## Oryza sativa Os10g0416100 protein (Os10g0416100)

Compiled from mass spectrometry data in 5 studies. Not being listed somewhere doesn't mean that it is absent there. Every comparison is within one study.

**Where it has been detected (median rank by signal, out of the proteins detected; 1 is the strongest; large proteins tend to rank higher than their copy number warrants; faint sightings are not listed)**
- seedling: no. 710 of 4200 (1 study)
- leaf: no. 1300 of 7800 (3 studies, 1100 to 6500)
- shoot: no. 2600 of 4300 (1 study)
- shoot (Oryza sativa with Rhizoctonia solani): no. 2800 of 4300 (1 study)
- seed: no. 4100 of 6000 (1 study)

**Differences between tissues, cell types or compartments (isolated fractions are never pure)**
- Oryza sativa; seed vs leaf: 6.6x lower (n=3)